Actin-2 (ACT2), Oryza sativa

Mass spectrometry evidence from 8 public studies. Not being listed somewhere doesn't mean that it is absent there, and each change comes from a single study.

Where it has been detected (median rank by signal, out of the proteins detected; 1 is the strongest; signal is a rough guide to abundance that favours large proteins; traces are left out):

  anther: rank 14 of 1700 (1 study)
  leaf: rank 130 of 6200 (5 studies, 13 to 770)
  leaf (Oryza sativa with Magnaporthe oryzae): rank 110 of 2300 (1 study)
  shoot: rank 490 of 4300 (1 study)
  shoot (Oryza sativa with Rhizoctonia solani): rank 500 of 4300 (1 study)
  seed: rank 1100 of 6000 (1 study)

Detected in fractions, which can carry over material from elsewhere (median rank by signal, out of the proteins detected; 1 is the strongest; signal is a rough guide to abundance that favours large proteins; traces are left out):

  mature grain, starch granules: rank 340 of 1200 (1 study)
  shoot, extracellular vesicles: rank 950 of 3900 (1 study)